Title: irlR (Two-component response regulator), Pseudomonas aeruginosa [A0A0H2ZHZ1]

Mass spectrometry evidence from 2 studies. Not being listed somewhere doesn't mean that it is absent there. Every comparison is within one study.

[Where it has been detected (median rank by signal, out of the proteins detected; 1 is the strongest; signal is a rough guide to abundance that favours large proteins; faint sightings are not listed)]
• cultured cells (Pseudomonas aeruginosa with Pseudomonas phage WCHPA-P1)	no. 720 of 3400 (1 study)
• cultured cells	no. 2800 of 4400 (1 study)

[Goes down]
• nutrient-replete growth vs 48 h nitrogen starvation, in Pseudomonas aeruginosa UCBPP-PA14 cells in MOPS minimal medium: 3.1x (n=4)